Title: Uncharacterized protein (CHLRE_16g658526v5) in Chlamydomonas reinhardtii

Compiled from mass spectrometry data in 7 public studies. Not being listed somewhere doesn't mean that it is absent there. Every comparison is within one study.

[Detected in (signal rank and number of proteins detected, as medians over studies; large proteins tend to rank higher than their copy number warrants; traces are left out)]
  cultured cells — rank 1800 of 5300 (5 studies, 1300 to 2500)

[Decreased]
  Chlamydomonas reinhardtii CC-4349 cells grown photoautotrophically; very low CO2 (24 h) vs high CO2, in wild type: 1.7× (n=6)
  Chlamydomonas reinhardtii CC-4349 cells grown photoautotrophically; very low CO2 (24 h) vs high CO2, in CP12 deletion mutant: 1.6× (n=6)

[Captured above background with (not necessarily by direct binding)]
  anti-HA pull-downs from Chlamydomonas reinhardtii cells; HA-tagged uL5 pull-down (chloramphenicol) vs untagged control pull-down: 7.5× (n=3)
  anti-HA pull-downs from Chlamydomonas reinhardtii cells; HA-tagged uS3 pull-down (chloramphenicol) vs wild-type untagged control pull-down: quantified only in uS3 chloramphenicol (n=3)
  anti-HA pull-downs of plastid ribosomes (uL5c-HA) from Chlamydomonas reinhardtii CC-1690 cells vs anti-HA pull-downs from Chlamydomonas reinhardtii CC-1690 cells without HA-tagged protein; uL5c-HA pull-down vs untagged control, both at 25 °C: quantified only in L5-HA 25C (n=3)
  anti-HA pull-downs of plastid ribosomes (uL5c-HA) from Chlamydomonas reinhardtii CC-1690 cells vs anti-HA pull-downs from Chlamydomonas reinhardtii CC-1690 cells without HA-tagged protein; uL5c-HA pull-down vs untagged control, both after 180 min at 40 °C: quantified only in L5-HA 180 min heat (n=3)